Title: UGT71B1 – UDP-glycosyltransferase 71B1 in Arabidopsis thaliana [Q9LSY9]

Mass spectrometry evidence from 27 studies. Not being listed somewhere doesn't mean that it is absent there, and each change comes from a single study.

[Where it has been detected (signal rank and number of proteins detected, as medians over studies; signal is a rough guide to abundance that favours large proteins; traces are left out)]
  rosette: #1700 of 4000 (2 studies, 1300 to 2100)
  leaf: #1600 of 3000 (3 studies, 1100 to 1800)
  seedling: #2000 of 4700 (11 studies, middle half 1800 to 2600)
  shoot: #2000 of 4400 (3 studies, 1800 to 2600)
  whole plant: #2300 of 4600 (5 studies, 1300 to 6700)
  leaf epidermis: #2100 of 3700 (1 study)
  leaf epidermis (Arabidopsis thaliana with Fusarium graminearum): #2200 of 3600 (1 study)

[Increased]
  imbibed (48 h) vs after-ripened seeds, monosomal fraction, in seeds of Arabidopsis thaliana accession Col-0: 4.6x (n=3)
  12 h white light vs 0 h (etiolated), in whole seedlings of Arabidopsis thaliana Col-0 grown 3 days in the dark: 4.2x (n=3)
  24 h white light vs 0 h (etiolated), in whole seedlings of Arabidopsis thaliana Col-0 grown 3 days in the dark: 7.1x (n=3)
  72 h white light vs 0 h (etiolated), in whole seedlings of Arabidopsis thaliana Col-0 grown 3 days in the dark: 6.5x (n=3)
  96 h white light vs 0 h (etiolated), in whole seedlings of Arabidopsis thaliana Col-0 grown 3 days in the dark: 2.8x (n=3)
  light-grown vs dark-grown, in Arabidopsis thaliana cell suspension cultures: 3.8x (n=4)

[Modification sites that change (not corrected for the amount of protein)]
  K91 ubiquitination (K-ε-GG) (Q9LSY9): dexamethasone (10 µM, 6 h, VND7 induction) vs mock, in VND7-VP16-GR line, in 10-day-old Arabidopsis thaliana seedlings: quantified only in VND7 mock (n=4)